## Metabolites identified in a cell pellet extract of the cyanobacterium Phormidium molle SAG 26.99

Phormidium molle is a filamentous cyanobacterium that does not form heterocysts. Cultured cells were pelleted and extracted for reversed-phase LC-MS/MS in positive ion mode. The analysis was part of a search for cyanobacterial small molecules that bind the protease chymotrypsin. Names were assigned by spectral library matching.

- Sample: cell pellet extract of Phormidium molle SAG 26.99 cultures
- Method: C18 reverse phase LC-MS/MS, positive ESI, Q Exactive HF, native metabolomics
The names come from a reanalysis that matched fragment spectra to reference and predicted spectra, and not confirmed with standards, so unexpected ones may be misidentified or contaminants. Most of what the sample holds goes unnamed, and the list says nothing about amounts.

Arginine; Biopterin; Dihydroactinidiolide; gamma-Glutamylmethionine; Lumichrome; N6-Succinyladenosine; N8-Acetylspermidine; pyroGlu-Pro.

The matches include N8-acetylspermidine, an acetylated polyamine, and N6-succinyladenosine, the dephosphorylated form of the purine synthesis intermediate adenylosuccinate. The dipeptide pyroGlu-Pro, which carries an N-terminal pyroglutamate, was also matched. Alongside them are the pterin biopterin and the carotenoid-derived dihydroactinidiolide.